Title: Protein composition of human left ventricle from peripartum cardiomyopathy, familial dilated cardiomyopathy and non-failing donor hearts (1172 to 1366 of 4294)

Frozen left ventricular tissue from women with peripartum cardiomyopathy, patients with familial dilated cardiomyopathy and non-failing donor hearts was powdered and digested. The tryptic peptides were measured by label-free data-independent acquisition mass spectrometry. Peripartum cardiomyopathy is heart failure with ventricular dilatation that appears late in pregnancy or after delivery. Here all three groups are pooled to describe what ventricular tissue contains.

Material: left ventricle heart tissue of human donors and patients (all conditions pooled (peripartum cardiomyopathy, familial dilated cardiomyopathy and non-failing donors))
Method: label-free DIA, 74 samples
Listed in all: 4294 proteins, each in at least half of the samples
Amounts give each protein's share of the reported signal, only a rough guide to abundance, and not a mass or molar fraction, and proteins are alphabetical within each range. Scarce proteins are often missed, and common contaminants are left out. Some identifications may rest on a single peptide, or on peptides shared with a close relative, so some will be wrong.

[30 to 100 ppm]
ABAT; ACY1; AIMP1; AKAP12; AKR1E2; ANK3; APOE; BAG2; BCKDHB; BCS1L; CAPN1; CAPZA1; CAVIN4; CCT6A; CCT7; CD63; CDV3.
CHP1; CNN3; COMT; COX6A1; COX7A2L; CPT1A; CPVL; CSRP1; DCTN1; DHRS4; DNAJA2; DNAJA4; DNAJC11; DNPH1; DTNA; DUT; DYNC1I2.
DYNLL1/DYNLL2; EIF3K; EMD; EPHX1; ERH; ERP44; ETHE1; FDPS; FHIT; FITM2; GFM1; GNAI2; GNPDA1; GPC1; GRK3; GSTT1; H2AC21.
HBG1/HBG2; HDDC2; HDGF; HDHD5; HEBP1; HLA-C; HMGB2; HNRNPAB; HP1BP3; HSD17B4; HSD17B8; HSPA4L/HSPA4/HSPH1; IDE; IGFBP7; IGKV2D-24/IGKV2D-29/IGKV2-24/…; IGLC3; ILVBL.
ITIH1; ITIH4; KCTD12; KLHL41; LAMA5; LCLAT1; LDAF1; LMAN1; LMNB2; LMOD2; LRPAP1; LSM3; LTBP4; MAN2C1; MAP1B/MAP1A; MAPRE2; MAT2A.
MFGE8; MLYCD; MMAB; MPST; MRPL12; MRPL39; MRPS31; MRPS34; MSRA; MT-CYB; MXRA7; MYH14; MYZAP; NAP1L4; NARS1; NAXD; NDRG1.
NEK7; NIT1; NLRX1; NPTN; NSF; NUDT16; OBSCN; OPA3; PA2G4; PAK2; PDCD6; PDIA5; PDP1; PFDN1; PFDN5; PFKFB2; PGLYRP2.
PGM2; PGP; PGRMC1/PGRMC2; PLCXD3; PLPBP; PLS3; PMPCA; PNPT1; PODXL; PPP1CB; PPP1R7; PROB1; PRXL2A; PSIP1/HDGF/HDGFL2/…; PSMB7; PSMC5; RAB2A.
RAB6A; RALA/RALB; RANBP1; RAP1A; RBMX/RBMXL1; RBPMS; RDH14; RDX; RNASEH2A; RPL10A; RPL14; RPL15; RPL19; RPL24; RPL7; RPL7A; RPLP0.
RPS14; RPS2; RPS27/RPS27L; RTN3; RYR1/RYR2; SAA4; SBDS; SEPTIN2; SERPINA6; SERPINF1; SERPINH1; SIK2; SLC25A24; SLC27A6; SMOC2; SMS; SNRPE.
SNRPGP15/SNRPG; SNX3; SRSF3/SRSF7; STBD1; STMN1; SUGT1; SUOX; SYNCRIP; TAX1BP3; TIMM9; TMEM11; TMEM143; TMEM205; TMLHE; TOLLIP; TPSB2/TPSAB1; TXNDC12.
UBE2K; VAMP2/VAMP3; VPS4B/FIGNL1/VPS4A; VPS54; XIRP2; XRCC6; XRN2; YWHAH.